== rpmI (Large ribosomal subunit protein bL35), Bacillus subtilis ==

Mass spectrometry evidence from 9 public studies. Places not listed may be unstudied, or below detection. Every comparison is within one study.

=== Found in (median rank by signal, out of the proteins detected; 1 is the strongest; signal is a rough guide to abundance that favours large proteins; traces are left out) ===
pellicle biofilm  no. 300 of 2500 (1 study)
cultured cells  no. 280 of 1700 (5 studies, 45 to 510)
spores  no. 510 of 1500 (2 studies, 470 to 540)

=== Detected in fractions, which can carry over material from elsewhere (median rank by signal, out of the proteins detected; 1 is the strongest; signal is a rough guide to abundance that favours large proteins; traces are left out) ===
cultured cells, soluble fraction  no. 120 of 1700 (1 study)

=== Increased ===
Bacillus subtilis cultures grown in LB medium at 37 °C; ymcA deletion vs wild type, before heat shock: 17× (n=3)

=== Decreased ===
cytosolic fraction of Bacillus subtilis 168 carrying pRAG3::isaA grown in LB medium; subtilin-induced IsaA production (2 h) vs non-induced: quantified only in non-induced (n=3)
Bacillus subtilis PY79 wild-type cells; 3% ethanol (60 min) vs untreated: 1.9× (n=3)
Bacillus subtilis 168 cells grown in LB; transition phase vs late exponential phase, wild type: 2.7× (n=4)
pellicle biofilm of Bacillus subtilis NCIB 3610; 20 h vs 8 h of biofilm growth: 1.9× (n=3)